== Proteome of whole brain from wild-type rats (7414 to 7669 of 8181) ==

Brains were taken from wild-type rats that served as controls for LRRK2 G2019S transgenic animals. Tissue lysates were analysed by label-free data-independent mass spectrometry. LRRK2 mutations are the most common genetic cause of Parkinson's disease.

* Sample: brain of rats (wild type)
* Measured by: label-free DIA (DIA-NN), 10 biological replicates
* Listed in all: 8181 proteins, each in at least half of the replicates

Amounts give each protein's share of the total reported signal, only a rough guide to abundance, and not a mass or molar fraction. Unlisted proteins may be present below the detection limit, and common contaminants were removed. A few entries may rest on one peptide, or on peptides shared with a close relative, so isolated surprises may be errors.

Ig-like domain-containing protein (ENSRNOG00000066431) [M0RDZ5]: 2 ppm, found in 9 of 10; Anthrax toxin receptor (Antxr2) [F1LT78]: 2 ppm; Zinc finger and BTB domain-containing protein 7A (Zbtb7a) [G3V8P6]: 2 ppm; Histamine H1 receptor (Hrh1) [P31390]: 2 ppm, found in 9 of 10; Pro-interleukin-16 (Il16) [D4A4I9]: 2 ppm; Peptide-methionine (R)-S-oxide reductase (Msrb3) [D4A650]: 2 ppm; Cysteine protease (Atg4d) [M0R5T6]: 2 ppm; Very long chain fatty acid elongase 5 (Elovl5) [Q920L7]: 2 ppm, found in 6 of 10; TRAF family member-associated NFKB activator (Tank) [F1M101]: 2 ppm, found in 8 of 10; Golgi transport 1B (Golt1b) [B0BNB0]: 2 ppm, found in 9 of 10; CWF19-like protein 2 (Cwf19l2) [A0A0G2K305]: 2 ppm; E3 ubiquitin-protein ligase RING1 (Ring1) [Q6MGB6]: 2 ppm; Ifi47 [F1MAC0]: 2 ppm; DNA repair protein complementing XP-A cells homolog (Xpa) [D4A981]: 2 ppm; Carnosine N-methyltransferase (Carnmt1) [Q5BJZ6]: 2 ppm; D3ZU53: 2 ppm; Sodium channel protein type 3 subunit alpha (Scn3a) [P08104]: 2 ppm; Fatty acid desaturase 3 (Fads3) [Q8K1P9]: 2 ppm; Torsin-2A (Tor2a) [Q6AYR4]: 2 ppm; Neurotensin receptor type 2 (Ntsr2) [Q63384]: 2 ppm; Leiomodin-2 (Lmod2) [A1A5Q0]: 2 ppm, found in 8 of 10; AP-4 complex accessory subunit RUSC2 (Rusc2) [M0RCV5]: 2 ppm; Laccase domain containing 1 (Lacc1) [D3ZCD2]: 2 ppm; Tumor necrosis factor alpha-induced protein 8-like protein 2 (Tnfaip8l2) [Q6AYJ8]: 2 ppm; Histone deacetylase (Hdac9) [A0A0G2K082]: 1.9 ppm; Polyhomeotic homolog 3 (Phc3) [A0A0G2K2B0]: 1.9 ppm; M-phase phosphoprotein 8 (Mphosph8) [G3V8T1]: 1.9 ppm; Speckle targeted PIP5K1A-regulated poly(A) polymerase (Tut1) [Q3MHT4]: 1.9 ppm, found in 9 of 10; Ras-related GTP-binding protein (Rragd) [B2RZ38]: 1.9 ppm.
TOX high mobility group box family member 2 (Tox2) [Q76IQ7]: 1.9 ppm; Trafficking kinesin-binding protein 2 (Trak2) [Q8R2H7]: 1.9 ppm; Voltage-gated inwardly rectifying potassium channel KCNH2 (Kcnh2) [O08962]: 1.9 ppm; Myosin-binding protein H-like (Mybphl) [Q5PQM4]: 1.9 ppm, found in 7 of 10; Zinc finger (CCCH type), RNA binding motif and serine/arginine rich 1 (Zrsr2-ps1) [Q5RK33]: 1.9 ppm; Transcriptional adapter 1 (Tada1) [Q5BJQ7]: 1.9 ppm, found in 5 of 10; Rab11 family-interacting protein 4 (Rab11fip4) [D3ZHE5]: 1.9 ppm; Nitric oxide synthase (Nos3) [F1LQC7]: 1.9 ppm; Poly(ADP-ribose) glycohydrolase (Parg) [Q9QYM2]: 1.9 ppm; E3 ubiquitin-protein ligase UBR5 (Ubr5) [Q62671]: 1.9 ppm; Anthrax toxin receptor 1 (Antxr1) [Q0PMD2]: 1.9 ppm; DnaJ heat shock protein family (Hsp40) member C4 (Dnajc4) [A0A0G2JTP0]: 1.9 ppm, found in 8 of 10; Transmembrane protein 200A (Tmem200a) [D3Z9K1]: 1.9 ppm; Disks large homolog 5 (Dlg5) [D4A3K3]: 1.9 ppm; FERM domain-containing protein 6 (Frmd6) [Q8VII0]: 1.9 ppm; Pleckstrin homology and RhoGEF domain containing G3 (Plekhg3) [D3ZA21]: 1.9 ppm; WD repeat-containing protein 70 (Wdr70) [Q5EB92]: 1.9 ppm; XK-related protein (Xkr5) [Q5GH58]: 1.9 ppm; Protein polyglycylase TTLL10 (Ttll10) [Q5XI57]: 1.9 ppm, found in 5 of 10; Glycine N-methyltransferase (Gnmt) [P13255]: 1.9 ppm; Peroxisomal targeting signal 2 receptor (Pex7) [Q498S5]: 1.9 ppm; Sterile alpha motif domain containing 10 (Samd10) [F1M2I9]: 1.9 ppm; Alpha-1B adrenergic receptor (Adra1b) [P15823]: 1.9 ppm, found in 9 of 10; Dipeptidyl peptidase 4 (Dpp4) [P14740]: 1.9 ppm; Four-jointed box kinase 1 (Fjx1) [D4AB25]: 1.9 ppm, found in 9 of 10; Supt7l [B5DF66]: 1.9 ppm; Ring finger protein 213 (Rnf213) [F1M0R1]: 1.9 ppm; Interferon-gamma-inducible GTPase Ifgga1 protein (RGD1309362) [Q4V797]: 1.9 ppm, found in 6 of 10; Tmem127 [A2RRU2]: 1.9 ppm.
Syndecan-1 (Sdc1) [P26260]: 1.9 ppm, found in 8 of 10; Gastrin-releasing peptide (Grp) [P24393]: 1.9 ppm, found in 6 of 10; Polypeptide N-acetylgalactosaminyltransferase 1 (Galnt1) [Q10473]: 1.9 ppm; Kelch-like protein 42 (Klhl42) [D4A9Z3]: 1.9 ppm; Tyw1 [B5DF48]: 1.9 ppm; Zinc transporter 6 (Slc30a6) [B2RZA8]: 1.9 ppm; Selenoprotein P (Selenop) [P25236]: 1.9 ppm, found in 8 of 10; Phosphatidylinositol-4-phosphate 3-kinase, catalytic subunit type 2 beta (Pik3c2b) [D3ZVF3]: 1.9 ppm, found in 9 of 10; HSPB1-associated protein 1 (Hspbap1) [Q5BKC6]: 1.9 ppm; Triosephosphate isomerase (Tpi1l1) [A0A0G2JWU1]: 1.9 ppm, found in 6 of 10; Zinc finger protein 280D (Zfp280d) [F1M0V0]: 1.9 ppm; VPS37D subunit of ESCRT-I (Vps37d) [A0A096MJ16]: 1.9 ppm; Apolipoprotein B-100 (Apob) [Q7TMA5]: 1.9 ppm, found in 7 of 10; Intraflagellar transport 88 (Ift88) [A0A096MK92]: 1.9 ppm; Histone-lysine N-methyltransferase (Kmt2a) [F1M0L3]: 1.9 ppm; Serine/threonine-protein kinase 10 (Stk10) [E9PTG8]: 1.9 ppm; Lysosomal dipeptide transporter MFSD1 (Mfsd1) [D3ZV75]: 1.8 ppm, found in 7 of 10; Mediator of RNA polymerase II transcription subunit 4 (Med4) [Q561Q8]: 1.8 ppm, found in 7 of 10; Folliculin (Flcn) [Q76JQ2]: 1.8 ppm; Polr3h [B2RZB0]: 1.8 ppm; Delta(24)-sterol reductase (Dhcr24) [Q5BQE6]: 1.8 ppm; Protein RIC1 homolog (Ric1) [D4A224]: 1.8 ppm; 12S rRNA N(4)-cytidine methyltransferase METTL15 (Mettl15) [F7F172]: 1.8 ppm; A0A0G2JWL1: 1.8 ppm; HECT and RLD domain containing E3 ubiquitin protein ligase 3 (Herc3) [D3ZPP6]: 1.8 ppm; Out at first protein homolog (Oaf) [Q6AYE5]: 1.8 ppm; tRNA-queuosine alpha-mannosyltransferase (Gtdc1) [Q53E76]: 1.8 ppm, found in 8 of 10; small monomeric GTPase (Rac2) [Q5U1Y2]: 1.8 ppm, found in 8 of 10; Peripheral-type benzodiazepine receptor-associated protein 1 (Tspoap1) [Q9JIR0]: 1.8 ppm.
Protein cornichon homolog 3 (Cnih3) [D0Q0Y7]: 1.8 ppm, found in 9 of 10; Lysosomal thioesterase PPT2 (Ppt2) [O70489]: 1.8 ppm; Trafficking protein particle complex subunit 6A (Trappc6a) [D4A3S0]: 1.8 ppm, found in 8 of 10; E3 ubiquitin-protein ligase TRIM37 (Trim37) [A0A0G2KA84]: 1.8 ppm; Major urinary protein (P02761): 1.8 ppm, found in 9 of 10; Exosome complex component CSL4 (Exosc1) [M0RDC9]: 1.8 ppm; MRG domain binding protein (Mrgbp) [G3V751]: 1.8 ppm, found in 9 of 10; Clusterin-associated protein 1 (Cluap1) [Q6AYJ5]: 1.8 ppm, found in 9 of 10; Cyclin-D1-binding protein 1 (Ccndbp1) [Q5BK06]: 1.8 ppm, found in 9 of 10; Starch-binding domain-containing protein 1 (Stbd1) [Q5FVN1]: 1.8 ppm; Alcohol dehydrogenase 1 (Adh1) [P06757]: 1.8 ppm; Corticoliberin (Crh) [P01143]: 1.8 ppm; tRNA N(3)-cytidine methyltransferase (Mettl2) [D3ZQ63]: 1.8 ppm; Apoptotic protease-activating factor 1 (Apaf1) [Q9EPV5]: 1.8 ppm; Ribose-5-phosphate isomerase (Rpia) [D4A7L6]: 1.8 ppm; Plasminogen (Plg) [Q01177]: 1.8 ppm; Taxilin gamma (Txlng) [A0A0G2QC39]: 1.8 ppm; Bone morphogenetic protein receptor type-1A (Bmpr1a) [Q78EA7]: 1.8 ppm, found in 9 of 10; Importin 8 (Ipo8) [A0A0G2K6J6]: 1.8 ppm; Integrator complex subunit 5 (Ints5) [D3ZTW1]: 1.8 ppm; Ryr3 [F1M7A1]: 1.8 ppm; Serine/threonine-protein kinase VRK3 (Vrk3) [Q66HC2]: 1.8 ppm; SAGA-associated factor 29 (Sgf29) [P0C606]: 1.8 ppm; Copper-transporting ATPase 1 (Atp7a) [P70705]: 1.8 ppm; Telomerase protein component 1 (Tep1) [O08653]: 1.8 ppm, found in 9 of 10; Lipase maturation factor (Lmf1) [D3ZF16]: 1.8 ppm, found in 9 of 10; tRNA (guanine(37)-N1)-methyltransferase (Trmt5) [A0A0G2JU45]: 1.8 ppm; RNA binding motif protein 19 (Rbm19) [D3ZHU8]: 1.8 ppm; UPF0688 protein C1orf174 homolog (Q5M951): 1.8 ppm.
E3 ubiquitin-protein ligase XIAP (Xiap) [Q9R0I6]: 1.8 ppm; Serine/threonine-protein kinase Kist (Uhmk1) [Q63285]: 1.8 ppm, found in 7 of 10; Igbp1b [D3ZMB4]: 1.8 ppm; Kinesin-like protein KIF1C (Kif1c) [O35787]: 1.8 ppm; Lysine-specific demethylase (Kdm3b) [M0RDF1]: 1.8 ppm; A-kinase anchor protein 13 (Akap13) [F1M3G7]: 1.8 ppm; Integrator complex assembly factor WDR73 (Wdr73) [B0BN27]: 1.8 ppm; RAS p21 protein activator 4 (Rasa4) [D3ZQH9]: 1.8 ppm; E3 ubiquitin-protein ligase NHLRC1 (Nhlrc1) [Q6IMG5]: 1.7 ppm; Mitochondrial GTPase 1 (Mtg1) [E9PTB3]: 1.7 ppm, found in 9 of 10; Similar to human chromosome 14 open reading frame 119 (C15h14orf119) [B0BN25]: 1.7 ppm, found in 8 of 10; Nicotinate-nucleotide pyrophosphorylase [carboxylating] (Qprt) [Q5I0M2]: 1.7 ppm; Multiple epidermal growth factor-like domains protein 10 (Megf10) [F1MAP4]: 1.7 ppm; Serine hydrolase-like 2 (Serhl2) [D4A071]: 1.7 ppm, found in 9 of 10; small monomeric GTPase (Rab40c) [Q6Y2E6]: 1.7 ppm; General transcription factor IIE subunit 1 (Gtf2e1) [G3V992]: 1.7 ppm; Vang-like protein 2 (Vangl2) [P84889]: 1.7 ppm; CTTNBP2 N-terminal like (Cttnbp2nl) [D4A8X8]: 1.7 ppm; Cholesin (Chlsn) [Q5I0E3]: 1.7 ppm, found in 9 of 10; F-box only protein 31 (Fbxo31) [B2RYN2]: 1.7 ppm; Multiple myeloma tumor-associated protein 2 homolog (Mmtag2) [Q5M9I6]: 1.7 ppm; Intraflagellar transport protein 172 homolog (Ift172) [Q9JKU3]: 1.7 ppm; RNA polymerase III subunit D (Polr3d) [Q4FZS9]: 1.7 ppm; RNA polymerase II subunit D (Polr2d) [D4A259]: 1.7 ppm; Taf5l [B1H284]: 1.7 ppm; Tyrosine-protein phosphatase non-receptor type 2 (Ptpn2) [P35233]: 1.7 ppm; [Pyruvate dehydrogenase [acetyl-transferring]]-phosphatase 2, mitochondrial (Pdp2) [O88484]: 1.7 ppm; Protein kinase C eta type (Prkch) [Q64617]: 1.7 ppm; Integral membrane protein DGCR2/IDD (Dgcr2) [A0A0G2QC32]: 1.7 ppm.
heparosan-N-sulfate-glucuronate 5-epimerase (Glce) [D3ZIK0]: 1.7 ppm; A0A0G2K7N7: 1.7 ppm; Cadherin-12 (Cdh12) [F1M1A2]: 1.7 ppm, found in 7 of 10; RNA-binding protein with multiple splicing (Rbpms) [A0A8I6G705]: 1.7 ppm; Muscarinic acetylcholine receptor M2 (Chrm2) [P10980]: 1.7 ppm; Transmembrane protein 145 (Tmem145) [D3Z9I0]: 1.7 ppm, found in 9 of 10; DNA polymerase lambda (Poll) [Q5RKI3]: 1.7 ppm; tRNA endonuclease ANKZF1 (Ankzf1) [Q66H85]: 1.7 ppm; Aldehyde oxidase 1 (Aox1) [Q9Z0U5]: 1.7 ppm; Max-like protein X (Mlx) [A2VCV8]: 1.7 ppm, found in 5 of 10; Acbd7 [D3ZB36]: 1.7 ppm, found in 9 of 10; Pre-mRNA cleavage complex 2 protein Pcf11 (Pcf11) [D3ZY40]: 1.7 ppm, found in 9 of 10; Distal membrane arm assembly component 1 (Dmac1) [D4AEL3]: 1.7 ppm, found in 9 of 10; Trimethylguanosine synthase (Tgs1) [P85107]: 1.7 ppm; AT-rich interactive domain-containing protein 4B (Arid4b) [Q9JKB5]: 1.7 ppm; Nipped-B protein (Nipbl) [A0A0G2K0J4]: 1.7 ppm; Shroom family member 1 (Shroom1) [M0RB44]: 1.7 ppm; Coiled-coil domain-containing protein 134 (Ccdc134) [Q5M862]: 1.7 ppm; Meis homeobox 2 (Meis2) [A0A0G2JT27]: 1.7 ppm; Connector enhancer of kinase suppressor of ras 3 (Cnksr3) [Q5SGD7]: 1.7 ppm; G protein-coupled receptor 101 (Gpr101) [D4ABK4]: 1.7 ppm, found in 9 of 10; Signal-induced proliferation-associated protein 1 (Sipa1) [E9PSX8]: 1.7 ppm, found in 9 of 10; Insulin-like growth factor-binding protein 2 (Igfbp2) [P12843]: 1.7 ppm; Fibrinogen C domain containing 1 (Fibcd1) [D4ADA1]: 1.7 ppm; Small G protein signaling modulator 3 (Sgsm3) [Q6P6R7]: 1.7 ppm; SNF2 histone linker PHD RING helicase (Shprh) [A0A0G2K1Q2]: 1.7 ppm; Protein kinase C-binding protein NELL1 (Nell1) [Q62919]: 1.7 ppm; Ribosome binding factor A (Rbfa) [A0A0G2K1B0]: 1.7 ppm, found in 9 of 10; DNA-directed RNA polymerase subunit beta (Polr3b) [D3ZV30]: 1.7 ppm.
EMSY transcriptional repressor, BRCA2 interacting (Emsy) [D4AC97]: 1.7 ppm; Ogfod2 [D3ZU70]: 1.7 ppm; Lymphocyte antigen 75 (Ly75) [D3ZQK8]: 1.7 ppm; Ras-associating and dilute domain-containing protein (Radil) [D4A1Z8]: 1.7 ppm; Mediator of RNA polymerase II transcription subunit 11 (Med11) [A0A0G2K2A7]: 1.7 ppm; Pentatricopeptide repeat-containing protein 2, mitochondrial (Ptcd2) [D4A9I4]: 1.6 ppm; Ras homolog gene family, member C (Rhoc) [B2RYP0]: 1.6 ppm, found in 8 of 10; Serine/threonine-protein kinase 11-interacting protein (Stk11ip) [A0A0G2K9H2]: 1.6 ppm; DNA-directed RNA polymerase III subunit RPC9 (Crcp) [Q8VHM6]: 1.6 ppm; Nuclear RNA export factor 1 (Nxf1) [O88984]: 1.6 ppm, found in 9 of 10; Septin-10 (Septin10) [Q5PQK1]: 1.6 ppm; Kelch-like family member 26 (Klhl26) [D3ZH92]: 1.6 ppm; PET100 cytochrome c oxidase chaperone (Pet100) [D3ZHD3]: 1.6 ppm, found in 7 of 10; Methenyltetrahydrofolate synthetase domain containing (Mthfsd) [M0R5E8]: 1.6 ppm; Transcriptional adapter 3 (Tada3) [Q4V8F5]: 1.6 ppm; Zinc finger CCHC-type and RNA-binding motif-containing protein 1 (Zcrb1) [Q499V6]: 1.6 ppm; Phosphatidylinositol glycan anchor biosynthesis, class G (Pigg) [M0RDM7]: 1.6 ppm; Kelch-like protein 12 (Klhl12) [Q8R2H4]: 1.6 ppm; Probable tRNA(His) guanylyltransferase (Thg1l) [Q5M965]: 1.6 ppm, found in 9 of 10; 1-phosphatidylinositol 4,5-bisphosphate phosphodiesterase delta-4 (Plcd4) [Q62711]: 1.6 ppm; Zinc finger protein 800 (Zfp800) [D3ZPQ4]: 1.6 ppm, found in 8 of 10; SOSS complex subunit B1 (Nabp2) [Q3SWT1]: 1.6 ppm, found in 9 of 10; Serpin family F member 2 (Serpinf2) [F7FHF3]: 1.6 ppm; Suppressor of tumorigenicity 7 protein (St7) [Q2IBD0]: 1.6 ppm; Kin of IRRE-like protein 1 (Kirrel1) [Q6X936]: 1.6 ppm; Cyclic GMP-AMP phosphodiesterase SMPDL3A (Smpdl3a) [Q641Z7]: 1.6 ppm; RING-type E3 ubiquitin-protein ligase PPIL2 (Ppil2) [Q5RKH8]: 1.6 ppm; NF-kappa-B inhibitor beta (Nfkbib) [Q9JIA3]: 1.6 ppm; Glucoside xylosyltransferase 1 (Gxylt1) [Q6GX83]: 1.6 ppm.
Tmem151b [D3ZNW8]: 1.6 ppm, found in 9 of 10; Probable ATP-dependent RNA helicase DDX56 (Ddx56) [A0A0G2K0E0]: 1.6 ppm; A0A0G2K290: 1.6 ppm, found in 5 of 10; Protein phosphatase Slingshot homolog 3 (Ssh3) [Q5XIS1]: 1.6 ppm; Thyroid hormone receptor interactor 6 (Trip6) [B1WC42]: 1.6 ppm, found in 9 of 10; Mospd3 [Q4KLG1]: 1.6 ppm; Schlafen family member 5 (Slfn5) [F1LX81]: 1.6 ppm, found in 9 of 10; unspecific monooxygenase (Cyp2t1) [A0A0G2K2P4]: 1.6 ppm; V-type proton ATPase subunit a (Atp6v0a2) [Q2I6B1]: 1.6 ppm; CD320 antigen (Cd320) [Q5HZW5]: 1.6 ppm; Lactosylceramide alpha-2,3-sialyltransferase (St3gal5) [Q68G12]: 1.6 ppm; Potassium channel tetramerization domain containing 17 (Kctd17) [D3ZYQ0]: 1.6 ppm; Protein KRI1 homolog (Kri1) [A0A0G2JXS2]: 1.6 ppm, found in 9 of 10; Similar to human chromosome 1 open reading frame 216 (C5h1orf216) [D3ZVC1]: 1.6 ppm; Kinesin-like protein (Kifc3) [A1A5P4]: 1.6 ppm; Alpha-catulin (Ctnnal1) [D4A739]: 1.6 ppm, found in 9 of 10; poly(A)-specific ribonuclease (Cnot6l) [F1M642]: 1.6 ppm, found in 6 of 10; Oard1 [A0A0G2K831]: 1.6 ppm, found in 7 of 10; P2Y purinoceptor 12 (P2ry12) [Q9EPX4]: 1.5 ppm; SLX9 ribosome biogenesis factor (Slx9) [Q5XII4]: 1.5 ppm; Small EDRK-rich factor 1 (Serf1) [A0A096MK48]: 1.5 ppm, found in 9 of 10; POU domain, class 3, transcription factor 1 (Pou3f1/Pou3f2/Pou3f4/…) [P20267]: 1.5 ppm, found in 9 of 10; Ubiquitin carboxyl-terminal hydrolase (Usp45) [A0A0G2K4S7]: 1.5 ppm; Serine hydroxymethyltransferase (Shmt1) [Q6TXG7]: 1.5 ppm; Slc8a1 [M0R3V7]: 1.5 ppm, found in 9 of 10; Alpha-2A adrenergic receptor (Adra2a) [P22909]: 1.5 ppm, found in 8 of 10; Large ribosomal subunit protein bL35m (Mrpl35) [D3ZE10]: 1.5 ppm; Uncharacterized protein C11orf87 homolog (Q569A3): 1.5 ppm, found in 6 of 10; Sosondowah ankyrin repeat domain family member B (Sowahb) [D4A4Q1]: 1.5 ppm.
ATP-binding cassette sub-family A member 7 (Abca7) [Q7TNJ2]: 1.5 ppm; Battenin (Cln3) [Q5XIH8]: 1.5 ppm; Sentrin-specific protease 2 (Senp2) [Q9EQE1]: 1.5 ppm; Mono-ADP ribosylhydrolase 2 (Macrod2) [M0RAC8]: 1.5 ppm, found in 9 of 10; FXYD domain-containing ion transport regulator 3 (Fxyd3) [P59645]: 1.5 ppm; G protein-coupled receptor 165 (Gpr165) [D4A9K0]: 1.5 ppm; Biotinidase (Btd) [Q5FVF9]: 1.5 ppm; Pre-B-cell leukemia transcription factor 1 (Pbx1) [F7EV88]: 1.5 ppm; GPALPP motifs-containing protein 1 (Gpalpp1) [Q4V893]: 1.5 ppm, found in 9 of 10; Ubinuclein 1 (Ubn1) [D4A8C6]: 1.5 ppm; Class E basic helix-loop-helix protein 40 (Bhlhe40) [O35780]: 1.5 ppm; Coiled-coil serine-rich protein 2 (Ccser2) [D4A4E5]: 1.5 ppm; Hyaluronidase-1 (Hyal1) [Q76HN1]: 1.5 ppm, found in 9 of 10; Transforming growth factor beta-2 proprotein (Tgfb2) [Q07257]: 1.5 ppm; Supervillin (Svil) [D3ZEZ9]: 1.5 ppm; WD repeat-containing protein 89 (Wdr89) [Q5FVP5]: 1.5 ppm, found in 9 of 10; Somatotropin (Gh1) [P01244]: 1.5 ppm, found in 8 of 10; Lipoprotein lipase (Lpl) [Q06000]: 1.5 ppm, found in 9 of 10; Germinal-center associated nuclear protein (Mcm3ap) [A0A0G2JV99]: 1.5 ppm; Ribonuclease L (Rnasel) [G3V915]: 1.5 ppm; Histone-lysine N-methyltransferase SETD2 (Setd2) [A0A0G2KB10]: 1.5 ppm; Peli1 [B2RYE1]: 1.5 ppm; Sprouty RTK signaling antagonist 4 (Spry4) [D3ZJA3]: 1.5 ppm; Serine/threonine-protein kinase 3 (Stk3) [O54748]: 1.5 ppm.